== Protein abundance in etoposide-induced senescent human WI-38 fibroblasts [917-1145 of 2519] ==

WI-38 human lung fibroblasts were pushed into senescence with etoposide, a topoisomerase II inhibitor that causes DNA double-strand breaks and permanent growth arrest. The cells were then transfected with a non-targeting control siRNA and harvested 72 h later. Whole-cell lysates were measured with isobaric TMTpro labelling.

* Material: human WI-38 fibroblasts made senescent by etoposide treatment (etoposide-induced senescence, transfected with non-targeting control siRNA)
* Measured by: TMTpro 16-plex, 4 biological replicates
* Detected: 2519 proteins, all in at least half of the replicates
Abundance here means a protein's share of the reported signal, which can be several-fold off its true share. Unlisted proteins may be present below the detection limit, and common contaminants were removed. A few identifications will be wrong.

* Proteasome subunit beta type-6 (PSMB6) [P28072]	0.016%
* Peptidyl-prolyl cis-trans isomerase F, mitochondrial (PPIF) [P30405]	0.016%
* TBC1 domain family member 2A (TBC1D2) [Q9BYX2]	0.016%
* alpha-amylase 1 (AMY1A) [P04745]	0.016%
* BAG family molecular chaperone regulator 2 (BAG2) [O95816]	0.016%
* Translocon-associated protein subunit gamma (SSR3) [Q9UNL2]	0.016%
* Glutaminase kidney isoform, mitochondrial (GLS) [O94925]	0.016%
* Dual specificity mitogen-activated protein kinase kinase 3 (MAP2K3) [P46734]	0.016%
* Acyl-coenzyme A thioesterase 9, mitochondrial (ACOT9) [Q9Y305]	0.016%
* Secreted frizzled-related protein 1 (SFRP1) [Q8N474]	0.016%
* Solute carrier family 35 member F6 (SLC35F6) [Q8N357]	0.016%
* Interferon-induced protein with tetratricopeptide repeats 2 (IFIT2) [P09913]	0.016%
* Large ribosomal subunit protein uL22 (RPL17) [P18621]	0.016%
* Succinate--CoA ligase [GDP-forming] subunit beta, mitochondrial (SUCLG2) [Q96I99]	0.016%
* Large ribosomal subunit protein uL15 (RPL27A) [P46776]	0.016%
* Large ribosomal subunit protein eL19 (RPL19) [P84098]	0.016%
* FACT complex subunit SPT16 (SUPT16H) [Q9Y5B9]	0.016%
* Protein transport protein Sec24C (SEC24C) [P53992]	0.016%
* Eukaryotic initiation factor 4A-II (EIF4A2) [Q14240]	0.016%
* Vacuolar protein sorting-associated protein 26A (VPS26A) [O75436]	0.016%
* Heterogeneous nuclear ribonucleoprotein F (HNRNPF) [P52597]	0.016%
* Ras-related protein Rab-32 (RAB32) [Q13637]	0.016%
* Mitochondrial 10-formyltetrahydrofolate dehydrogenase (ALDH1L2) [Q3SY69]	0.016%
* Protein SGT1 homolog (SUGT1) [Q9Y2Z0]	0.016%
* Choline-phosphate cytidylyltransferase A (PCYT1A) [P49585]	0.016%
* Calcium-binding protein 39 (CAB39) [Q9Y376]	0.016%
* Signal recognition particle receptor subunit alpha (SRPRA) [P08240]	0.016%
* Lysosomal alpha-glucosidase (GAA) [P10253]	0.016%
* Double-stranded RNA-specific adenosine deaminase (ADAR) [P55265]	0.016%
* Ubiquitin-conjugating enzyme E2 L3 (UBE2L3) [P68036]	0.016%
* Nascent polypeptide-associated complex subunit alpha (NACA) [Q13765]	0.016%
* DNA repair nuclease/redox regulator APEX1 (APEX1) [P27695]	0.016%
* Ubiquitin recognition factor in ER-associated degradation protein 1 (UFD1) [Q92890]	0.016%
* Rabankyrin-5 (ANKFY1) [Q9P2R3]	0.016%
* V-type proton ATPase 116 kDa subunit a 1 (ATP6V0A1) [Q93050]	0.016%
* Wolframin (WFS1) [O76024]	0.016%
* Actin-binding LIM protein 3 (ABLIM3) [O94929]	0.016%
* Cathepsin Z (CTSZ) [Q9UBR2]	0.016%
* Reticulon-3 (RTN3) [O95197]	0.016%
* Protein transport protein Sec24D (SEC24D) [O94855]	0.016%
* Large ribosomal subunit protein eL14 (RPL14) [P50914]	0.016%
* Glutathione S-transferase 3, mitochondrial (MGST3) [O14880]	0.016%
* Factor VII-activating protease (HABP2) [Q14520]	0.016%
* Glycerol-3-phosphate dehydrogenase, mitochondrial (GPD2) [P43304]	0.015%
* D-dopachrome decarboxylase (DDT) [P30046]	0.015%
* Protein disulfide-isomerase TMX3 (TMX3) [Q96JJ7]	0.015%
* Lipase maturation factor 2 (LMF2) [Q9BU23]	0.015%
* Phosphatidylinositol-3-phosphatase SAC1 (SACM1L) [Q9NTJ5]	0.015%
* Cysteine and glycine-rich protein 2 (CSRP2) [Q16527]	0.015%
* AP-3 complex subunit mu-1 (AP3M1) [Q9Y2T2]	0.015%
* Protein wntless homolog (WLS) [Q5T9L3]	0.015%
* NPC intracellular cholesterol transporter 2 (NPC2) [P61916]	0.015%
* ADP-ribosylation factor GTPase-activating protein 3 (ARFGAP3) [Q9NP61]	0.015%
* Very-long-chain enoyl-CoA reductase (TECR) [Q9NZ01]	0.015%
* Endophilin-A2 (SH3GL1) [Q99961]	0.015%
* TAR DNA-binding protein 43 (TARDBP) [Q13148]	0.015%
* Scaffold attachment factor B1 (SAFB) [Q15424]	0.015%
* Junction plakoglobin (JUP) [P14923]	0.015%
* Endoglin (ENG) [P17813]	0.015%
* Phosphomannomutase 2 (PMM2) [O15305]	0.015%
* Protein S100-A10 (S100A10) [P60903]	0.015%
* Glutathione S-transferase kappa 1 (GSTK1) [Q9Y2Q3]	0.015%
* Serine protease 1 (PRSS1) [P07477]	0.015%
* Importin subunit alpha-3 (KPNA4) [O00629]	0.015%
* High mobility group protein HMG-I/HMG-Y (HMGA1) [P17096]	0.015%
* Protein enabled homolog (ENAH) [Q8N8S7]	0.015%
* Protein Z-dependent protease inhibitor (SERPINA10) [Q9UK55]	0.015%
* Protein FAM3C (FAM3C) [Q92520]	0.015%
* Cullin-4B (CUL4B) [Q13620]	0.015%
* Large ribosomal subunit protein eL43 (RPL37A) [P61513]	0.015%
* Metalloproteinase inhibitor 2 (TIMP2) [P16035]	0.015%
* Serine/arginine-rich splicing factor 7 (SRSF7) [Q16629]	0.015%
* Fatty acid-binding protein 5 (FABP5) [Q01469]	0.015%
* Neutral amino acid transporter B(0) (SLC1A5) [Q15758]	0.015%
* Fructose-bisphosphate aldolase C (ALDOC) [P09972]	0.015%
* Adenosine 5'-monophosphoramidase HINT1 (HINT1) [P49773]	0.015%
* H/ACA ribonucleoprotein complex subunit DKC1 (DKC1) [O60832]	0.015%
* Keratin, type I cytoskeletal 18 (KRT18) [P05783]	0.015%
* Large ribosomal subunit protein eL22 (RPL22) [P35268]	0.015%
* Mitochondrial proton/calcium exchanger protein (LETM1) [O95202]	0.015%
* Signal recognition particle subunit SRP68 (SRP68) [Q9UHB9]	0.014%
* Cold-inducible RNA-binding protein (CIRBP) [Q14011]	0.014%
* UMP-CMP kinase (CMPK1) [P30085]	0.014%
* Proteasome activator complex subunit 1 (PSME1) [Q06323]	0.014%
* Endoplasmic reticulum aminopeptidase 1 (ERAP1) [Q9NZ08]	0.014%
* Constitutive coactivator of PPAR-gamma-like protein 1 (FAM120A) [Q9NZB2]	0.014%
* Bcl-2-associated transcription factor 1 (BCLAF1) [Q9NYF8]	0.014%
* Glutamine amidotransferase-like class 1 domain-containing protein 3, mitochondrial (GATD3) [P0DPI2]	0.014%
* Eukaryotic translation initiation factor 3 subunit G (EIF3G) [O75821]	0.014%
* Eukaryotic translation initiation factor 3 subunit E (EIF3E) [P60228]	0.014%
* Signal peptidase complex catalytic subunit SEC11A (SEC11A) [P67812]	0.014%
* Cartilage oligomeric matrix protein (COMP) [P49747]	0.014%
* Mitochondrial import inner membrane translocase subunit TIM44 (TIMM44) [O43615]	0.014%
* Dual specificity protein phosphatase 3 (DUSP3) [P51452]	0.014%
* Pyruvate dehydrogenase E1 component subunit alpha, somatic form, mitochondrial (PDHA1) [P08559]	0.014%
* Gamma-glutamyl hydrolase (GGH) [Q92820]	0.014%
* Optineurin (OPTN) [Q96CV9]	0.014%
* Heterogeneous nuclear ribonucleoprotein A/B (HNRNPAB) [Q99729]	0.014%
* Apoptosis-inducing factor 1, mitochondrial (AIFM1) [O95831]	0.014%
* Treacle protein (TCOF1) [Q13428]	0.014%
* Glycylpeptide N-tetradecanoyltransferase 1 (NMT1) [P30419]	0.014%
* Hepatocyte growth factor-regulated tyrosine kinase substrate (HGS) [O14964]	0.014%
* Cytochrome b-c1 complex subunit 1, mitochondrial (UQCRC1) [P31930]	0.014%
* Inverted formin-2 (INF2) [Q27J81]	0.014%
* Golgin subfamily A member 4 (GOLGA4) [Q13439]	0.014%
* Signal recognition particle 14 kDa protein (SRP14) [P37108]	0.014%
* Lysyl oxidase homolog 2 (LOXL2) [Q9Y4K0]	0.014%
* Complement C1q tumor necrosis factor-related protein 3 (C1QTNF3) [Q9BXJ4]	0.014%
* Sec1 family domain-containing protein 1 (SCFD1) [Q8WVM8]	0.014%
* ATP synthase F(1) complex subunit delta, mitochondrial (ATP5F1D) [P30049]	0.014%
* Prosaposin (PSAP) [P07602]	0.014%
* GTP-binding protein 4 (GTPBP4) [Q9BZE4]	0.014%
* Thyroid hormone receptor-associated protein 3 (THRAP3) [Q9Y2W1]	0.014%
* Ras-related protein Rab-18 (RAB18) [Q9NP72]	0.014%
* Large ribosomal subunit protein eL30 (RPL30) [P62888]	0.014%
* Peptidyl-prolyl cis-trans isomerase C (PPIC) [P45877]	0.014%
* 3-ketoacyl-CoA thiolase, mitochondrial (ACAA2) [P42765]	0.014%
* RNA cytosine C(5)-methyltransferase NSUN2 (NSUN2) [Q08J23]	0.014%
* Succinate dehydrogenase [ubiquinone] iron-sulfur subunit, mitochondrial (SDHB) [P21912]	0.014%
* Protein O-mannosyl-transferase TMTC3 (TMTC3) [Q6ZXV5]	0.014%
* Signal transducing adapter molecule 1 (STAM) [Q92783]	0.014%
* Carnitine O-acetyltransferase (CRAT) [P43155]	0.014%
* Ras-related protein Rab-5B (RAB5B) [P61020]	0.014%
* Endoplasmic reticulum membrane protein complex subunit 7 (EMC7) [Q9NPA0]	0.014%
* Aspartate aminotransferase, cytoplasmic (GOT1) [P17174]	0.014%
* Solute carrier family 12 member 4 (SLC12A4) [Q9UP95]	0.014%
* Delta(3,5)-Delta(2,4)-dienoyl-CoA isomerase, mitochondrial (ECH1) [Q13011]	0.014%
* Succinate--CoA ligase [ADP-forming] subunit beta, mitochondrial (SUCLA2) [Q9P2R7]	0.014%
* Glutathione S-transferase Mu 3 (GSTM3) [P21266]	0.013%
* NHL repeat-containing protein 2 (NHLRC2) [Q8NBF2]	0.013%
* Signal peptidase complex subunit 1 (SPCS1) [Q9Y6A9]	0.013%
* Neprilysin (MME) [P08473]	0.013%
* Synaptobrevin homolog YKT6 (YKT6) [O15498]	0.013%
* Leucine zipper protein 1 (LUZP1) [Q86V48]	0.013%
* CD59 glycoprotein (CD59) [P13987]	0.013%
* Apolipoprotein L2 (APOL2) [Q9BQE5]	0.013%
* Hydroxyacylglutathione hydrolase, mitochondrial (HAGH) [Q16775]	0.013%
* Protein AHNAK2 (AHNAK2) [Q8IVF2]	0.013%
* Serine/threonine-protein kinase MRCK beta (CDC42BPB) [Q9Y5S2]	0.013%
* Myeloid-associated differentiation marker (MYADM) [Q96S97]	0.013%
* Insulin-like growth factor-binding protein 7 (IGFBP7) [Q16270]	0.013%
* Ubiquitin-conjugating enzyme E2 K (UBE2K) [P61086]	0.013%
* 3-mercaptopyruvate sulfurtransferase (MPST) [P25325]	0.013%
* ATP-dependent 6-phosphofructokinase, muscle type (PFKM) [P08237]	0.013%
* Nucleoredoxin (NXN) [Q6DKJ4]	0.013%
* Translocation protein SEC63 homolog (SEC63) [Q9UGP8]	0.013%
* Voltage-gated monoatomic cation channel TMEM109 (TMEM109) [Q9BVC6]	0.013%
* KN motif and ankyrin repeat domain-containing protein 2 (KANK2) [Q63ZY3]	0.013%
* Centrosomal protein of 290 kDa (CEP290) [O15078]	0.013%
* GDP-fucose protein O-fucosyltransferase 2 (POFUT2) [Q9Y2G5]	0.013%
* Importin-7 (IPO7) [O95373]	0.013%
* Protein kinase C alpha type (PRKCA) [P17252]	0.013%
* RNA-binding protein 14 (RBM14) [Q96PK6]	0.013%
* Integrin alpha-6 (ITGA6) [P23229]	0.013%
* High mobility group protein B2 (HMGB2) [P26583]	0.013%
* Probable E3 ubiquitin-protein ligase HERC4 (HERC4) [Q5GLZ8]	0.013%
* Protein NipSnap homolog 3A (NIPSNAP3A) [Q9UFN0]	0.013%
* Proteasome subunit alpha type-2 (PSMA2) [P25787]	0.013%
* Myosin regulatory light polypeptide 9 (MYL9) [P24844]	0.013%
* COP9 signalosome complex subunit 4 (COPS4) [Q9BT78]	0.013%
* Leucine-rich repeat-containing protein 47 (LRRC47) [Q8N1G4]	0.013%
* GTPase NRas (NRAS) [P01111]	0.013%
* GMP synthase [glutamine-hydrolyzing] (GMPS) [P49915]	0.013%
* Small ribosomal subunit protein eS17 (RPS17) [P08708]	0.012%
* Dipeptidyl peptidase 1 (CTSC) [P53634]	0.012%
* PDZ domain-containing protein GIPC1 (GIPC1) [O14908]	0.012%
* Paraspeckle component 1 (PSPC1) [Q8WXF1]	0.012%
* D-aminoacyl-tRNA deacylase 1 (DTD1) [Q8TEA8]	0.012%
* NEDD8-conjugating enzyme Ubc12 (UBE2M) [P61081]	0.012%
* Sterol-4-alpha-carboxylate 3-dehydrogenase, decarboxylating (NSDHL) [Q15738]	0.012%
* CAP-Gly domain-containing linker protein 2 (CLIP2) [Q9UDT6]	0.012%
* Histone H2A type 2-C (H2AC20) [Q16777]	0.012%
* Transformer-2 protein homolog beta (TRA2B) [P62995]	0.012%
* Small ribosomal subunit protein eS24 (RPS24) [P62847]	0.012%
* Myristoylated alanine-rich C-kinase substrate (MARCKS) [P29966]	0.012%
* V-type proton ATPase subunit C 1 (ATP6V1C1) [P21283]	0.012%
* Adenylate kinase 4, mitochondrial (AK4) [P27144]	0.012%
* Tetraspanin-3 (TSPAN3) [O60637]	0.012%
* Hydroxysteroid dehydrogenase-like protein 2 (HSDL2) [Q6YN16]	0.012%
* Microtubule-associated protein 1S (MAP1S) [Q66K74]	0.012%
* Collagen alpha-1(XII) chain (COL12A1) [Q99715]	0.012%
* Aldehyde dehydrogenase X, mitochondrial (ALDH1B1) [P30837]	0.012%
* ADP/ATP translocase 2 (SLC25A5) [P05141]	0.012%
* Proteasome subunit beta type-5 (PSMB5) [P28074]	0.012%
* Rho-related GTP-binding protein RhoC (RHOC) [P08134]	0.012%
* Cytoplasmic dynein 1 light intermediate chain 1 (DYNC1LI1) [Q9Y6G9]	0.012%
* ADP-ribosylation factor-like protein 3 (ARL3) [P36405]	0.012%
* RNA-binding protein 25 (RBM25) [P49756]	0.012%
* Vacuolar protein sorting-associated protein 4B (VPS4B) [O75351]	0.012%
* Ubiquitin carboxyl-terminal hydrolase 9X (USP9X) [Q93008]	0.012%
* Protein XRP2 (RP2) [O75695]	0.012%
* Diacylglycerol kinase alpha (DGKA) [P23743]	0.012%
* ER lumen protein-retaining receptor 2 (KDELR2) [P33947]	0.012%
* EH domain-containing protein 4 (EHD4) [Q9H223]	0.012%
* Vesicle-associated membrane protein 2 (VAMP2) [P63027]	0.012%
* CAAX prenyl protease 1 homolog (ZMPSTE24) [O75844]	0.012%
* Pyridoxal kinase (PDXK) [O00764]	0.012%
* Acid ceramidase (ASAH1) [Q13510]	0.012%
* Alpha-mannosidase 2 (MAN2A1) [Q16706]	0.012%
* Methionine adenosyltransferase 2 subunit beta (MAT2B) [Q9NZL9]	0.012%
* ADP-dependent glucokinase (ADPGK) [Q9BRR6]	0.012%
* Eukaryotic translation initiation factor 3 subunit F (EIF3F) [O00303]	0.012%
* Rho-related GTP-binding protein RhoG (RHOG) [P84095]	0.012%
* Zinc transporter SLC39A7 (SLC39A7) [Q92504]	0.012%
* Deoxynucleoside triphosphate triphosphohydrolase SAMHD1 (SAMHD1) [Q9Y3Z3]	0.012%
* Mitochondrial-processing peptidase subunit alpha (PMPCA) [Q10713]	0.012%
* Tumor protein D54 (TPD52L2) [O43399]	0.012%
* Fatty acid CoA ligase Acsl3 (ACSL3) [O95573]	0.012%
* Dystonin (DST) [Q03001]	0.012%
* SEC23-interacting protein (SEC23IP) [Q9Y6Y8]	0.012%
* Lamin-B1 (LMNB1) [P20700]	0.012%
* Insulin-like growth factor-binding protein 3 (IGFBP3) [P17936]	0.011%
* Ragulator complex protein LAMTOR1 (LAMTOR1) [Q6IAA8]	0.011%
* Aminopeptidase B (RNPEP) [Q9H4A4]	0.011%
* NHP2-like protein 1 (SNU13) [P55769]	0.011%
* Inactive tyrosine-protein kinase 7 (PTK7) [Q13308]	0.011%
* Serine/threonine-protein phosphatase 2A 55 kDa regulatory subunit B alpha isoform (PPP2R2A) [P63151]	0.011%
* Histone H1.2 (H1-2) [P16403]	0.011%
* 182 kDa tankyrase-1-binding protein (TNKS1BP1) [Q9C0C2]	0.011%
* Single-stranded DNA-binding protein, mitochondrial (SSBP1) [Q04837]	0.011%
* 72 kDa type IV collagenase (MMP2) [P08253]	0.011%
* Dual specificity mitogen-activated protein kinase kinase 1 (MAP2K1) [Q02750]	0.011%
* Membrane-associated progesterone receptor component 1 (PGRMC1) [O00264]	0.011%
* Prolyl 3-hydroxylase 3 (P3H3) [Q8IVL6]	0.011%
* 3'(2'),5'-bisphosphate nucleotidase 1 (BPNT1) [O95861]	0.011%
* Cytochrome b5 type B (CYB5B) [O43169]	0.011%
* Pantetheinase (VNN1) [O95497]	0.011%
* Nicastrin (NCSTN) [Q92542]	0.011%
* Nucleoprotein TPR (TPR) [P12270]	0.011%